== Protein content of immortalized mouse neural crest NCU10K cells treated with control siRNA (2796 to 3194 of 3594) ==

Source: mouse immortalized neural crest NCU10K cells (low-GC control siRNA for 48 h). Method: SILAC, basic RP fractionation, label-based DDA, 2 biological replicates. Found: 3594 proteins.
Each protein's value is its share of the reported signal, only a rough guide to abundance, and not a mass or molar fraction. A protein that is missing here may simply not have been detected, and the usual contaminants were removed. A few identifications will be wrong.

  Slc38a10 – Solute carrier family 38 member 10 — 9.7 ppm
  Polr2d – DNA-directed RNA polymerase II subunit RPB4 — 9.7 ppm
  Grk2/Grk3 – Beta-adrenergic receptor kinase 1 — 9.7 ppm
  Znf536 – Zinc finger protein 536 — 9.7 ppm
  Mrps35 – Small ribosomal subunit protein mS35 — 9.7 ppm
  Dnajc1 – DnaJ homolog subfamily C member 1 — 9.6 ppm
  Ndufb6 – NADH dehydrogenase [ubiquinone] 1 beta subcomplex subunit 6 — 9.6 ppm
  Anapc2 – Anaphase-promoting complex subunit 2 — 9.6 ppm
  Wdr75 – WD repeat-containing protein 75 — 9.6 ppm
  Nt5c2 – Cytosolic purine 5'-nucleotidase — 9.6 ppm
  Ufc1 – Ubiquitin-fold modifier-conjugating enzyme 1 — 9.6 ppm
  Gripap1 – GRIP1-associated protein 1 — 9.5 ppm
  Smpd4 – Sphingomyelin phosphodiesterase 4 — 9.5 ppm
  Hpcal1 – Hippocalcin-like protein 1 — 9.5 ppm
  Sun1 – SUN domain-containing protein 1 — 9.5 ppm
  Rbm15 – RNA-binding protein 15 — 9.5 ppm
  Bysl – Bystin — 9.5 ppm
  Cox15 – Heme A synthase COX15 — 9.5 ppm
  Mrrf – Ribosome-recycling factor, mitochondrial — 9.5 ppm
  Bag1 – BAG family molecular chaperone regulator 1 — 9.5 ppm
  Ppih – Peptidyl-prolyl cis-trans isomerase H — 9.5 ppm
  Syap1 – Synapse-associated protein 1 — 9.4 ppm
  Mbnl2 – Muscleblind-like protein 2 — 9.4 ppm
  Gabarapl2 – Gamma-aminobutyric acid receptor-associated protein-like 2 — 9.4 ppm
  Plscr3 – Phospholipid scramblase 3 — 9.4 ppm
  Rabgap1 – Rab GTPase-activating protein 1 — 9.4 ppm
  Hsd17b8 – (3R)-3-hydroxyacyl-CoA dehydrogenase — 9.4 ppm
  Kct2 – Keratinocyte-associated transmembrane protein 2 — 9.4 ppm
  Faf1 – FAS-associated factor 1 — 9.3 ppm
  Man2a1 – Alpha-mannosidase 2 — 9.3 ppm
  Ubxn7 – UBX domain-containing protein 7 — 9.3 ppm
  Ndufaf1 – Complex I intermediate-associated protein 30, mitochondrial — 9.2 ppm
  Rheb – GTP-binding protein Rheb — 9.2 ppm
  Limd1 – LIM domain-containing protein 1 — 9.2 ppm
  Stk38 – Serine/threonine-protein kinase 38 — 9.2 ppm
  Vac14 – Protein VAC14 homolog — 9.2 ppm
  Ankle2 – Ankyrin repeat and LEM domain-containing protein 2 — 9.2 ppm
  Sult1a1 – Sulfotransferase 1A1 — 9.1 ppm
  Stk39 – STE20/SPS1-related proline-alanine-rich protein kinase — 9.1 ppm
  Sfr1 – Swi5-dependent recombination DNA repair protein 1 homolog — 9.1 ppm
  Mrpl37 – Large ribosomal subunit protein mL37 — 9.1 ppm
  Tia1 – Cytotoxic granule associated RNA binding protein TIA1 — 9.1 ppm
  Fam185a – Protein FAM185A — 9.1 ppm
  Pde12 – 2',5'-phosphodiesterase 12 — 9.1 ppm
  Emc4 – ER membrane protein complex subunit 4 — 9.1 ppm
  Cpe – Carboxypeptidase E — 9 ppm
  Osbpl8 – Oxysterol-binding protein-related protein 8 — 9 ppm
  Yrdc – Threonylcarbamoyl-AMP synthase — 9 ppm
  Mtco1 – Cytochrome c oxidase subunit 1 — 9 ppm
  Gstz1 – Maleylacetoacetate isomerase — 9 ppm
  Pelo – Protein pelota homolog — 9 ppm
  Snta1 – Alpha-1-syntrophin — 8.9 ppm
  Mcl1 – Induced myeloid leukemia cell differentiation protein Mcl-1 homolog — 8.9 ppm
  Naalad2 – N-acetylated-alpha-linked acidic dipeptidase 2 — 8.9 ppm
  Mrps5 – Small ribosomal subunit protein uS5m — 8.9 ppm
  Tnrc6a/Tnrc6c – Trinucleotide repeat-containing gene 6A protein — 8.8 ppm
  Ccnt1 – Cyclin-T1 — 8.8 ppm
  Ntmt1 – N-terminal Xaa-Pro-Lys N-methyltransferase 1 — 8.8 ppm
  Trmt61a – tRNA (adenine(58)-N(1))-methyltransferase catalytic subunit TRMT61A — 8.8 ppm
  Mov10 – Putative helicase MOV-10 — 8.8 ppm
  Golt1b – Vesicle transport protein GOT1B — 8.8 ppm
  Ccdc6 – Coiled-coil domain-containing protein 6 — 8.8 ppm
  Igfbp7 – Insulin-like growth factor-binding protein 7 — 8.8 ppm
  Tex264 – Testis-expressed protein 264 homolog — 8.8 ppm
  Pkn2 – Serine/threonine-protein kinase N2 — 8.8 ppm
  Sap30bp – SAP30-binding protein — 8.8 ppm
  Ndufv3 – NADH:ubiquinone oxidoreductase core subunit V3 — 8.8 ppm
  Pwp2 – Periodic tryptophan protein 2 homolog — 8.7 ppm
  Rfc5 – Replication factor C subunit 5 — 8.7 ppm
  Crlf3 – Cytokine receptor-like factor 3 — 8.7 ppm
  Hsd17b7 – 3-keto-steroid reductase/17-beta-hydroxysteroid dehydrogenase 7 — 8.6 ppm
  Nudt7 – Peroxisomal coenzyme A diphosphatase NUDT7 — 8.6 ppm
  Apod – Apolipoprotein D — 8.6 ppm
  Gys1 – Glycogen [starch] synthase, muscle — 8.6 ppm
  Alad – Delta-aminolevulinic acid dehydratase — 8.6 ppm
  Keap1 – Kelch-like ECH-associated protein 1 — 8.6 ppm
  Ube2j1 – Ubiquitin-conjugating enzyme E2 J1 — 8.5 ppm
  Clasp2 – CLIP-associating protein 2 — 8.5 ppm
  Tmlhe – Trimethyllysine dioxygenase, mitochondrial — 8.5 ppm
  Gstm5 – Glutathione S-transferase Mu 5 — 8.5 ppm
  Nfkb2 – Nuclear factor NF-kappa-B p100 subunit — 8.5 ppm
  Gnpat – Dihydroxyacetone phosphate acyltransferase — 8.5 ppm
  Mtnd4 – NADH-ubiquinone oxidoreductase chain 4 — 8.5 ppm
  Txndc15 – Thioredoxin domain-containing protein 15 — 8.5 ppm
  Snapin – SNARE-associated protein Snapin — 8.5 ppm
  Taok1 – Serine/threonine-protein kinase TAO1 — 8.4 ppm
  Mapre2 – Microtubule-associated protein RP/EB family member 2 — 8.4 ppm
  Commd2 – COMM domain-containing protein 2 — 8.4 ppm
  Pcid2 – PCI domain-containing protein 2 — 8.4 ppm
  Atl2 – Atlastin-2 — 8.4 ppm
  Lsm1 – U6 snRNA-associated Sm-like protein LSm1 — 8.4 ppm
  Gosr2 – Golgi SNAP receptor complex member 2 — 8.4 ppm
  Prim2 – DNA primase large subunit — 8.4 ppm
  Ankmy2 – Ankyrin repeat and MYND domain-containing protein 2 — 8.4 ppm
  Vps16 – Vacuolar protein sorting-associated protein 16 homolog — 8.4 ppm
  Chtop – Chromatin target of PRMT1 protein — 8.3 ppm
  Dnajb12 – DnaJ homolog subfamily B member 12 — 8.3 ppm
  Rnf214 – RING finger protein 214 — 8.3 ppm
  Gstk1 – Glutathione S-transferase kappa 1 — 8.3 ppm
  Dhrs4 – Dehydrogenase/reductase SDR family member 4 — 8.3 ppm
  Mrpl50 – Large ribosomal subunit protein mL50 — 8.2 ppm
  Tubgcp3 – Gamma-tubulin complex component 3 — 8.2 ppm
  Zc3hc1 – Zinc finger C3HC-type protein 1 — 8.2 ppm
  Tor1aip2 – Torsin-1A-interacting protein 2, isoform IFRG15 — 8.2 ppm
  Clcc1 – Chloride channel CLIC-like protein 1 — 8.2 ppm
  Znf706 – Zinc finger protein 706 — 8.2 ppm
  Scamp2 – Secretory carrier-associated membrane protein 2 — 8.1 ppm
  Las1l – Ribosomal biogenesis protein LAS1L — 8.1 ppm
  Supt4h1a/Supt4h1b – Transcription elongation factor SPT4-A — 8.1 ppm
  Bri3bp – BRI3-binding protein — 8.1 ppm
  Csrp2 – Cysteine and glycine-rich protein 2 — 8.1 ppm
  Sar1b – Small COPII coat GTPase SAR1B — 8.1 ppm
  Mrpl17 – Large ribosomal subunit protein bL17m — 8.1 ppm
  Vps4a – Vacuolar protein sorting-associated protein 4A — 8 ppm
  Gng10 – Guanine nucleotide-binding protein G(I)/G(S)/G(O) subunit gamma-10 — 8 ppm
  Ahsa2 – Activator of 90 kDa heat shock protein ATPase homolog 2 — 8 ppm
  Eif2d – Eukaryotic translation initiation factor 2D — 8 ppm
  Omd – Osteomodulin — 8 ppm
  Uggt2 – UDP-glucose:glycoprotein glucosyltransferase 1 — 8 ppm
  Prkra – Interferon-inducible double-stranded RNA-dependent protein kinase activator A — 8 ppm
  Mrto4 – mRNA turnover protein 4 homolog — 8 ppm
  Ddx47 – Probable ATP-dependent RNA helicase DDX47 — 8 ppm
  Slc4a1ap – Solute carrier family 4 (anion exchanger), member 1, adaptor protein — 8 ppm
  Rab23 – Ras-related protein Rab-23 — 8 ppm
  Polr1a – DNA-directed RNA polymerase I subunit RPA1 — 7.9 ppm
  Mrps28 – Small ribosomal subunit protein bS1m — 7.9 ppm
  Cdc123 – Translation initiation factor eIF2 assembly protein — 7.9 ppm
  Tle3 – Transducin-like enhancer protein 3 — 7.9 ppm
  Lsg1 – Large subunit GTPase 1 homolog — 7.9 ppm
  Tkfc – Triokinase/FMN cyclase — 7.9 ppm
  Smn1 – Survival motor neuron protein — 7.9 ppm
  Mrpl45 – Large ribosomal subunit protein mL45 — 7.9 ppm
  Prxl2b – Prostamide/prostaglandin F synthase — 7.9 ppm
  Triap1 – TP53-regulated inhibitor of apoptosis 1 — 7.9 ppm
  Mri1 – Methylthioribose-1-phosphate isomerase — 7.8 ppm
  Hao2 – 2-Hydroxyacid oxidase 2 — 7.8 ppm
  Ckb – Creatine kinase B-type — 7.8 ppm
  Osbpl9 – Oxysterol-binding protein-related protein 9 — 7.8 ppm
  Trir – Telomerase RNA component interacting RNase — 7.8 ppm
  Scrn2 – Secernin-2 — 7.8 ppm
  Ranbp10 – Ran-binding protein 10 — 7.8 ppm
  Cdkn1a – Cyclin-dependent kinase inhibitor 1 — 7.8 ppm
  Pigk – GPI-anchor transamidase — 7.7 ppm
  Afdn – Afadin — 7.7 ppm
  Mocs3 – Adenylyltransferase and sulfurtransferase MOCS3 — 7.7 ppm
  Angptl3 – Angiopoietin-related protein 3 — 7.7 ppm
  Cdc26 – Anaphase-promoting complex subunit CDC26 — 7.7 ppm
  Rbbp5 – Retinoblastoma-binding protein 5 — 7.7 ppm
  Fbxo22 – F-box only protein 22 — 7.7 ppm
  Erc1 – ELKS/Rab6-interacting/CAST family member 1 — 7.7 ppm
  Q9D7E4 – UPF0449 protein C19orf25 homolog — 7.7 ppm
  Bcat1 – Branched-chain-amino-acid aminotransferase, cytosolic — 7.7 ppm
  Col11a1 – Collagen alpha-1(XI) chain — 7.7 ppm
  Mrps6 – Small ribosomal subunit protein bS6m — 7.7 ppm
  Sel1l – Protein sel-1 homolog 1 — 7.7 ppm
  Higd1a – HIG1 domain family member 1A, mitochondrial — 7.6 ppm
  Gpc4/Gpc6 – Glypican-4 — 7.6 ppm
  Rnf181 – E3 ubiquitin-protein ligase RNF181 — 7.6 ppm
  Dyrk1a – Dual specificity tyrosine-phosphorylation-regulated kinase 1A — 7.6 ppm
  Zc3h11a – Zinc finger CCCH domain-containing protein 11A — 7.6 ppm
  Phax – Phosphorylated adapter RNA export protein — 7.6 ppm
  Eif4e2 – Eukaryotic translation initiation factor 4E type 2 — 7.6 ppm
  Rasa3 – Ras GTPase-activating protein 3 — 7.6 ppm
  Fbxl20 – F-box/LRR-repeat protein 20 — 7.6 ppm
  Tbcel – Tubulin-specific chaperone cofactor E-like protein — 7.6 ppm
  Xrn1 – 5'-3' exoribonuclease 1 — 7.6 ppm
  Plcg1 – 1-phosphatidylinositol 4,5-bisphosphate phosphodiesterase gamma-1 — 7.6 ppm
  Swap70 – Switch-associated protein 70 — 7.6 ppm
  Yipf3 – Protein YIPF3 — 7.5 ppm
  Ubr7 – Putative E3 ubiquitin-protein ligase UBR7 — 7.5 ppm
  Rnf114 – E3 ubiquitin-protein ligase RNF114 — 7.5 ppm
  Fkbp7 – Peptidyl-prolyl cis-trans isomerase FKBP7 — 7.5 ppm
  Mrpl41 – Large ribosomal subunit protein mL41 — 7.5 ppm
  Lzic – Protein LZIC — 7.5 ppm
  Wnk1 – Serine/threonine-protein kinase WNK1 — 7.5 ppm
  Xrcc1 – DNA repair protein XRCC1 — 7.5 ppm
  Aqr – RNA helicase aquarius — 7.5 ppm
  Tgfb1 – Transforming growth factor beta-1 proprotein — 7.5 ppm
  Aatf – Protein AATF — 7.5 ppm
  Thoc5 – THO complex subunit 5 homolog — 7.5 ppm
  Mtmr2 – Phosphatidylinositol-3,5-bisphosphate 3-phosphatase MTMR2 — 7.5 ppm
  Ankrd28 – Serine/threonine-protein phosphatase 6 regulatory ankyrin repeat subunit A — 7.4 ppm
  Hccs – Holocytochrome c-type synthase — 7.4 ppm
  Knop1 – Lysine-rich nucleolar protein 1 — 7.4 ppm
  Cbl – E3 ubiquitin-protein ligase CBL — 7.4 ppm
  Ubr1 – E3 ubiquitin-protein ligase UBR1 — 7.4 ppm
  Mrpl22 – Large ribosomal subunit protein uL22m — 7.4 ppm
  Cfap20 – Cilia- and flagella-associated protein 20 — 7.4 ppm
  Thbs1 – Thrombospondin-1 — 7.4 ppm
  Snx7 – Sorting nexin-7 — 7.3 ppm
  Tor3a – Torsin-3A — 7.3 ppm
  Anln – Anillin — 7.3 ppm
  Slc66a3 – Solute carrier family 66 member 3 — 7.3 ppm
  Cdr2l – Cerebellar degeneration-related protein 2-like — 7.3 ppm
  Brd2 – Bromodomain-containing protein 2 — 7.3 ppm
  Napg – Gamma-soluble NSF attachment protein — 7.3 ppm
  Champ1 – Chromosome alignment-maintaining phosphoprotein 1 — 7.3 ppm
  Slc12a9 – Solute carrier family 12 member 9 — 7.3 ppm
  Vamp5 – Vesicle-associated membrane protein 5 — 7.3 ppm
  Rcor1 – REST corepressor 1 — 7.3 ppm
  Cnot10 – CCR4-NOT transcription complex subunit 10 — 7.3 ppm
  Atp6ap1 – V-type proton ATPase subunit S1 — 7.2 ppm
  Trmt2a – tRNA (uracil-5-)-methyltransferase homolog A — 7.2 ppm
  Lrrk2 – Leucine-rich repeat serine/threonine-protein kinase 2 — 7.2 ppm
  Tox4 – TOX high mobility group box family member 4 — 7.2 ppm
  Vti1b – Vesicle transport through interaction with t-SNAREs homolog 1B — 7.2 ppm
  Stox1 – Storkhead-box protein 1 — 7.2 ppm
  Utp18 – U3 small nucleolar RNA-associated protein 18 homolog — 7.2 ppm
  Erlin1 – Erlin-1 — 7.2 ppm
  Tmem167a – Protein kish-A — 7.2 ppm
  Erlec1 – Endoplasmic reticulum lectin 1 — 7.1 ppm
  Galk2 – N-acetylgalactosamine kinase — 7.1 ppm
  Myo6 – Unconventional myosin-VI — 7.1 ppm
  Preb – Guanine nucleotide-exchange factor SEC12 — 7.1 ppm
  Gemin4 – Gem (Nuclear organelle) associated protein 4 — 7.1 ppm
  Ublcp1 – Ubiquitin-like domain-containing CTD phosphatase 1 — 7 ppm
  Ddrgk1 – DDRGK domain-containing protein 1 — 7 ppm
  Pom121 – Nuclear envelope pore membrane protein POM 121 — 7 ppm
  Dnajc25 – DnaJ homolog subfamily C member 25 — 7 ppm
  Mpc2 – Mitochondrial pyruvate carrier 2 — 7 ppm
  Mrps26 – Small ribosomal subunit protein mS26 — 7 ppm
  Ctr9 – RNA polymerase-associated protein CTR9 homolog — 7 ppm
  Ric8a – Chaperone Ric-8A — 7 ppm
  Hax1 – HCLS1-associated protein X-1 — 7 ppm
  Stk38l – Serine/threonine-protein kinase 38-like — 7 ppm
  Sbno1 – Protein strawberry notch homolog 1 — 7 ppm
  Utp15 – U3 small nucleolar RNA-associated protein 15 homolog — 7 ppm
  Timm17b – Mitochondrial import inner membrane translocase subunit Tim17-B — 6.9 ppm
  Gnpnat1 – Glucosamine 6-phosphate N-acetyltransferase — 6.9 ppm
  Ntpcr – Cancer-related nucleoside-triphosphatase homolog — 6.9 ppm
  Bcas3 – BCAS3 microtubule associated cell migration factor — 6.9 ppm
  Pgm3 – Phosphoacetylglucosamine mutase — 6.9 ppm
  Hemk2 – Methyltransferase HEMK2 — 6.9 ppm
  Ppp2r5c – Serine/threonine-protein phosphatase 2A 56 kDa regulatory subunit gamma isoform — 6.9 ppm
  Pip4k2b – Phosphatidylinositol 5-phosphate 4-kinase type-2 beta — 6.9 ppm
  Arsa – Arylsulfatase A — 6.9 ppm
  Wwtr1 – WW domain-containing transcription regulator protein 1 — 6.8 ppm
  Dcxr – L-xylulose reductase — 6.8 ppm
  Gna13 – Guanine nucleotide-binding protein subunit alpha-13 — 6.8 ppm
  Dguok – Deoxyguanosine kinase, mitochondrial — 6.8 ppm
  Gmppa – Mannose-1-phosphate guanylyltransferase regulatory subunit alpha — 6.8 ppm
  Stag2 – Cohesin subunit SA-2 — 6.8 ppm
  Man2b2 – Epididymis-specific alpha-mannosidase — 6.8 ppm
  Galnt17 – Polypeptide N-acetylgalactosaminyltransferase 17 — 6.8 ppm
  Kctd17 – Potassium channel tetramerisation domain containing 17 — 6.8 ppm
  Rftn2 – Raftlin-2 — 6.7 ppm
  Pla2g15 – Lysosomal phospholipase A and acyltransferase — 6.7 ppm
  Atp6v0a2 – V-type proton ATPase 116 kDa subunit a 2 — 6.7 ppm
  Raet1e – Retinoic acid early-inducible protein 1-epsilon — 6.7 ppm
  Dctn6 – Dynactin subunit 6 — 6.7 ppm
  Rbmx – RNA-binding motif protein, X chromosome — 6.7 ppm
  Srek1 – Splicing regulatory glutamine/lysine-rich protein 1 — 6.7 ppm
  L3hypdh – Trans-L-3-hydroxyproline dehydratase — 6.6 ppm
  Col2a1 – Collagen alpha-1(II) chain — 6.6 ppm
  Morc2a – ATPase MORC2A — 6.6 ppm
  Nkrf – NF-kappa-B-repressing factor — 6.6 ppm
  Sh3pxd2b – SH3 and PX domain-containing protein 2B — 6.6 ppm
  Ube2e3/Ube2e2 – Ubiquitin-conjugating enzyme E2 E3 — 6.6 ppm
  Relch – RAB11-binding protein RELCH — 6.6 ppm
  Tigar – Fructose-2,6-bisphosphatase TIGAR — 6.5 ppm
  Dpp7 – Dipeptidyl peptidase 2 — 6.5 ppm
  Vps53 – Vacuolar protein sorting-associated protein 53 homolog — 6.5 ppm
  Ccnd1 – G1/S-specific cyclin-D1 — 6.5 ppm
  Cdkn2aipnl – CDKN2AIP N-terminal-like protein — 6.5 ppm
  Grsf1 – G-rich sequence factor 1 — 6.5 ppm
  Cnp – 2',3'-cyclic-nucleotide 3'-phosphodiesterase — 6.5 ppm
  Cdk5rap3 – CDK5 regulatory subunit-associated protein 3 — 6.5 ppm
  Scaf11 – SR-related CTD-associated factor 11 — 6.5 ppm
  Txndc9 – Thioredoxin domain-containing protein 9 — 6.5 ppm
  Dpp9 – Dipeptidyl peptidase 9 — 6.5 ppm
  Samd4b – Protein Smaug homolog 2 — 6.5 ppm
  Scube3 – Signal peptide, CUB and EGF-like domain-containing protein 3 — 6.5 ppm
  Prpf39 – Pre-mRNA-processing factor 39 — 6.5 ppm
  Mrpl4 – Large ribosomal subunit protein uL4m — 6.5 ppm
  Lsm14b – Protein LSM14 homolog B — 6.5 ppm
  Msrb3 – Methionine-R-sulfoxide reductase B3, mitochondrial — 6.4 ppm
  Jun – Transcription factor Jun — 6.4 ppm
  Mttp – Microsomal triglyceride transfer protein large subunit — 6.4 ppm
  Mark2 – Serine/threonine-protein kinase MARK2 — 6.4 ppm
  Triobp – TRIO and F-actin-binding protein — 6.4 ppm
  Piezo1 – Piezo-type mechanosensitive ion channel component 1 — 6.4 ppm
  Cdk11b – Cyclin-dependent kinase 11B — 6.4 ppm
  Swi5 – DNA repair protein SWI5 homolog — 6.3 ppm
  Cep55 – Centrosomal protein of 55 kDa — 6.3 ppm
  Taf9/Taf9b – Transcription initiation factor TFIID subunit 9 — 6.3 ppm
  Ift25 – Intraflagellar transport protein 25 homolog — 6.3 ppm
  Xab2 – Pre-mRNA-splicing factor SYF1 — 6.3 ppm
  Nemf – Ribosome quality control complex subunit NEMF — 6.3 ppm
  Gpt2 – Alanine aminotransferase 2 — 6.3 ppm
  Slx9 – Ribosome biogenesis protein SLX9 homolog — 6.3 ppm
  Galm – Galactose mutarotase — 6.3 ppm
  Os9 – Protein OS-9 — 6.3 ppm
  Ate1 – Arginyl-tRNA--protein transferase 1 — 6.2 ppm
  Ggh – Gamma-glutamyl hydrolase — 6.2 ppm
  Ggps1 – Geranylgeranyl pyrophosphate synthase — 6.2 ppm
  Bola3 – BolA-like protein 3 — 6.2 ppm
  Cirbp – Cold-inducible RNA-binding protein — 6.2 ppm
  Cemip2 – Cell surface hyaluronidase — 6.2 ppm
  Brd4/Brd3 – Bromodomain-containing protein 4 — 6.2 ppm
  Ubr2 – E3 ubiquitin-protein ligase UBR2 — 6.2 ppm
  Abcb7 – Iron-sulfur clusters transporter ABCB7, mitochondrial — 6.2 ppm
  Ube2c – Ubiquitin-conjugating enzyme E2 C — 6.2 ppm
  Snx16 – Sorting nexin-16 — 6.1 ppm
  Gmpr2 – GMP reductase 2 — 6.1 ppm
  Smad2 – Mothers against decapentaplegic homolog 2 — 6.1 ppm
  Cpne8/Cpne5/Cpne9 – Copine-8 — 6.1 ppm
  Amfr – E3 ubiquitin-protein ligase AMFR — 6.1 ppm
  Tradd – Tumor necrosis factor receptor type 1-associated DEATH domain protein — 6.1 ppm
  Stambp – STAM-binding protein — 6.1 ppm
  Snap29 – Synaptosomal-associated protein 29 — 6.1 ppm
  Utp6 – U3 small nucleolar RNA-associated protein 6 homolog — 6.1 ppm
  Ranbp9 – Ran-binding protein 9 — 6.1 ppm
  Rsf1 – Remodeling and spacing factor 1 — 6.1 ppm
  Map4k5 – Mitogen-activated protein kinase kinase kinase kinase 5 — 6.1 ppm
  Sp1 – Transcription factor Sp1 — 6 ppm
  Dus3l – tRNA-dihydrouridine(47) synthase [NAD(P)(+)]-like — 6 ppm
  Slc2a1 – Solute carrier family 2, facilitated glucose transporter member 1 — 6 ppm
  Lars2 – Probable leucine--tRNA ligase, mitochondrial — 6 ppm
  Rsrc2 – Arginine/serine-rich coiled-coil protein 2 — 6 ppm
  Vps25 – Vacuolar protein-sorting-associated protein 25 — 6 ppm
  Rnaset2 – Ribonuclease T2 — 6 ppm
  Scaf8/Scaf4 – SR-related and CTD-associated factor 8 — 6 ppm
  Dlgap4 – Disks large-associated protein 4 — 6 ppm
  Kirrel1 – Kin of IRRE-like protein 1 — 5.9 ppm
  Armc8 – Armadillo repeat-containing protein 8 — 5.9 ppm
  Osgep – tRNA N6-adenosine threonylcarbamoyltransferase — 5.9 ppm
  Timm29 – Mitochondrial import inner membrane translocase subunit Tim29 — 5.9 ppm
  Mtnd1 – NADH-ubiquinone oxidoreductase chain 1 — 5.9 ppm
  Lclat1 – Lysocardiolipin acyltransferase 1 — 5.9 ppm
  Bod1 – Biorientation of chromosomes in cell division protein 1 — 5.8 ppm
  Zfand6 – AN1-type zinc finger protein 6 — 5.8 ppm
  Oxsm – 3-oxoacyl-[acyl-carrier-protein] synthase, mitochondrial — 5.8 ppm
  Armh3 – Armadillo-like helical domain-containing protein 3 — 5.8 ppm
  Rtf1 – RNA polymerase-associated protein RTF1 homolog — 5.8 ppm
  Rigi – Antiviral innate immune response receptor RIG-I — 5.8 ppm
  Sirt2 – NAD-dependent protein deacetylase sirtuin-2 — 5.8 ppm
  Iws1 – Protein IWS1 homolog — 5.8 ppm
  Prorsd1 – Prolyl-tRNA synthetase associated domain-containing protein 1 — 5.8 ppm
  Kat7 – Histone acetyltransferase KAT7 — 5.8 ppm
  Uck2 – Uridine-cytidine kinase 2 — 5.8 ppm
  Prkab1 – 5'-AMP-activated protein kinase subunit beta-1 — 5.8 ppm
  Itpk1 – Inositol-tetrakisphosphate 1-kinase — 5.8 ppm
  Shank2 – SH3 and multiple ankyrin repeat domains protein 2 — 5.7 ppm
  Bckdk – Branched-chain alpha-ketoacid dehydrogenase kinase — 5.7 ppm
  Phc2 – Polyhomeotic-like protein 2 — 5.7 ppm
  Prpf3 – U4/U6 small nuclear ribonucleoprotein Prp3 — 5.7 ppm
  Card19 – Caspase recruitment domain-containing protein 19 — 5.7 ppm
  Comtd1 – Catechol O-methyltransferase domain-containing protein 1 — 5.7 ppm
  Ltn1 – E3 ubiquitin-protein ligase listerin — 5.7 ppm
  Srgap2 – SLIT-ROBO Rho GTPase-activating protein 2 — 5.7 ppm
  Mrpl43 – Large ribosomal subunit protein mL43 — 5.7 ppm
  Tbc1d17 – TBC1 domain family member 17 — 5.7 ppm
  Atg16l1 – Autophagy-related protein 16-1 — 5.7 ppm
  Irf2bp1 – Interferon regulatory factor 2-binding protein 1 — 5.7 ppm
  Dctpp1 – dCTP pyrophosphatase 1 — 5.7 ppm
  Cks2 – Cyclin-dependent kinases regulatory subunit 2 — 5.7 ppm
  Churc1 – Protein Churchill — 5.6 ppm
  Exosc10 – Exosome complex component 10 — 5.6 ppm
  Mrpl14 – Large ribosomal subunit protein uL14m — 5.6 ppm
  Rabep1 – Rab GTPase-binding effector protein 1 — 5.6 ppm
  Wrnip1 – ATPase WRNIP1 — 5.6 ppm
  Adgre5 – Adhesion G protein-coupled receptor E5 — 5.6 ppm
  Micall2 – MICAL-like protein 2 — 5.6 ppm
  Ercc6l – DNA excision repair protein ERCC-6-like — 5.5 ppm
  Eif1ad – Probable RNA-binding protein EIF1AD — 5.5 ppm
  Itga3 – Integrin alpha-3 — 5.5 ppm
  Dis3l2 – DIS3-like exonuclease 2 — 5.5 ppm
  Polb – DNA polymerase beta — 5.5 ppm
  Sh3pxd2a – SH3 and PX domain-containing protein 2A — 5.5 ppm
  Gtf3c4 – General transcription factor 3C polypeptide 4 — 5.4 ppm
  Wdr70 – WD repeat-containing protein 70 — 5.4 ppm
  Pde8a – High affinity cAMP-specific and IBMX-insensitive 3',5'-cyclic phosphodiesterase 8A — 5.4 ppm
  Tspan6 – Tetraspanin-6 — 5.4 ppm
  Rptor – Regulatory-associated protein of mTOR — 5.4 ppm
  Armt1 – Damage-control phosphatase ARMT1 — 5.4 ppm
  Esf1 – ESF1 homolog — 5.4 ppm
  Zfand5 – AN1-type zinc finger protein 5 — 5.4 ppm
  Ccz1 – Vacuolar fusion protein CCZ1 homolog — 5.4 ppm
  Mdc1 – Mediator of DNA damage checkpoint protein 1 — 5.4 ppm
  Heatr5a – HEAT repeat-containing protein 5A — 5.4 ppm
  Ssbp3/Ssbp2 – Single-stranded DNA-binding protein 3 — 5.3 ppm
  Eif2ak2 – Interferon-induced, double-stranded RNA-activated protein kinase — 5.3 ppm
  Mtor – Serine/threonine-protein kinase mTOR — 5.3 ppm
  Dok1 – Docking protein 1 — 5.3 ppm
  Sh3bgrl2 – SH3 domain-binding glutamic acid-rich-like protein 2 — 5.3 ppm
  Aida – Axin interactor, dorsalization-associated protein — 5.3 ppm
  Fgd3 – FYVE, RhoGEF and PH domain-containing protein 3 — 5.3 ppm
  Sin3a – Paired amphipathic helix protein Sin3a — 5.3 ppm
  Ehmt2 – Histone-lysine N-methyltransferase EHMT2 — 5.3 ppm
  Dynlt3 – Dynein light chain Tctex-type 3 — 5.2 ppm
  Wdr48 – WD repeat-containing protein 48 — 5.2 ppm
  Leo1 – RNA polymerase-associated protein LEO1 — 5.2 ppm
  Ddx56 – Probable ATP-dependent RNA helicase DDX56 — 5.2 ppm
  Cul4b – Cullin-4B — 5.2 ppm
  Appl1 – DCC-interacting protein 13-alpha — 5.2 ppm
  Tmem147 – BOS complex subunit TMEM147 — 5.2 ppm
  Polr1d – DNA-directed RNA polymerases I and III subunit RPAC2 — 5.2 ppm
  Sh3glb2 – Endophilin-B2 — 5.2 ppm
  Arl2bp – ADP-ribosylation factor-like protein 2-binding protein — 5.2 ppm